# gcp-2.1 (Glutamate carboxypeptidase 2 homolog), Caenorhabditis elegans

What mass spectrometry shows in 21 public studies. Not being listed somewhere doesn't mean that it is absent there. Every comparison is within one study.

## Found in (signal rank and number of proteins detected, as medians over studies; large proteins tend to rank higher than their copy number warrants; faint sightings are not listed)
- young adult — rank 1400 of 5200 (2 studies, 1100 to 1800)
- dauer larva — rank 1100 of 3100 (1 study)
- adult worm — rank 930 of 1900 (1 study)
- L4 larva — rank 1700 of 6000 (1 study)
- whole animal — rank 1700 of 5500 (2 studies, 1600 to 1800)
- whole body — rank 2100 of 5200 (6 studies, 1800 to 2300)
- whole organism — rank 1900 of 4100 (6 studies, 1500 to 2700)
- larva — rank 1700 of 3300 (1 study)
- intestine — rank 1500 of 2100 (1 study)

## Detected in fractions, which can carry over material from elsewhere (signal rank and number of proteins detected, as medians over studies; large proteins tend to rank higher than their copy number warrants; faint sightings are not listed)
- L4 larva, mitochondria — rank 870 of 5900 (1 study)
- whole-animal lysate, soluble fraction — rank 740 of 4000 (1 study)

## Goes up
- single whole adult Caenorhabditis elegans worms | adult day 10 vs adult day 1 | 2x (n=10)
- single whole adult Caenorhabditis elegans worms | adult day 10 vs adult day 5 | 2x (n=10)
- insoluble protein aggregates from Caenorhabditis elegans | day 6 vs day 0, wild type | 1.7x (n=3)
- whole adult C. elegans worms | day 15 vs day 1 of adulthood, wild type | 2.1x (n=4)
- whole adult C. elegans worms | daf-2(e1370) vs wild type, both at day 15 of adulthood | 1.9x (n=4)
- whole adult Caenorhabditis elegans worms fed E. coli HT115 | adult day 12 vs adult day 2, both control RNAi | 2.6x (n=5)

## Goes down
- whole daf-2(e1370) mutant Caenorhabditis elegans larvae | L3 larvae (exiting dauer) vs dauer larvae | 3.5x (n=3)
- 1-day-old adult Caenorhabditis elegans wild-type worms | cisplatin (300 ug/ml, 6 h) vs untreated | 1.3x (n=4)

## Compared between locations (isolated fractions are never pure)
- Caenorhabditis elegans | gonad vs intestine, single-worm tissue | quantified only in intestine, 1 worm (n=6)
- Caenorhabditis elegans | gonad vs intestine, tissue pooled from five worms | quantified only in intestine, 5 worms (n=4)